## Methionine ABC transporter, periplasmic binding protein (metQ) in Pseudomonas putida [Q88RL7]

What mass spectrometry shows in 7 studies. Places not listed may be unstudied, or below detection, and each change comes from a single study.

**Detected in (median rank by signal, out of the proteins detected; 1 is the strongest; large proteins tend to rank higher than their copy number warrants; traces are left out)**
- cultured cells [rank 580 of 2100 (7 studies, 300 to 980)]

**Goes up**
- CRISPRi PP_0368+PP_0528+PP_0812 vs control strain, in Pseudomonas putida KT2440 CRISPRi strains engineered for isoprenol production: 1.6× (n=3)
- CRISPRi PP_0368+PP_0812+PP_0814 vs control strain, in Pseudomonas putida KT2440 CRISPRi strains engineered for isoprenol production: 1.6× (n=3)
- CRISPRi PP_0751+PP_4191 vs control strain, in Pseudomonas putida KT2440 CRISPRi strains engineered for isoprenol production: 1.6× (n=3)
- CRISPRi PP_0812+PP_0813+PP_1317 vs control strain, in Pseudomonas putida KT2440 CRISPRi strains engineered for isoprenol production: 1.7× (n=3); this study has 2 more such comparisons

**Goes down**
- p-coumarate added to D-alanine and L-malate vs D-alanine and L-malate alone, in engineered Pseudomonas putida KT2440 strain grown in M9 minimal medium: 2.3× (n=3)
- CRISPRi of PP_0226, PP_0597, PP_4678 vs control strain, in Pseudomonas putida KT2440 cultures: 2.4× (n=3)
- 0.5 uM PQQ vs DMSO, start-phase culture, in Pseudomonas putida KT2440 cells: 1.9× (n=4)
- 50 uM PQQ vs DMSO, start-phase culture, in Pseudomonas putida KT2440 cells: 2.6× (n=4)

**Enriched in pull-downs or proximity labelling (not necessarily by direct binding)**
- PQQ6 probe vs native PQQ, in Pseudomonas putida KT2440 cells labeled in situ and enriched on streptavidin: 2.1× (n=4)